**Sphingosine-1-phosphate lyase (APZ42_014163), Daphnia magna**

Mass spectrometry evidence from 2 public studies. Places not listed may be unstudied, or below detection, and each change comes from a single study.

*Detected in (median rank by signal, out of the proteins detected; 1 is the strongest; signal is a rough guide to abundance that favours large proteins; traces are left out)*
• gut: no. 470 of 5000 (1 study)
• whole organism: no. 860 of 2300 (1 study)
• whole body: no. 1600 of 4400 (1 study)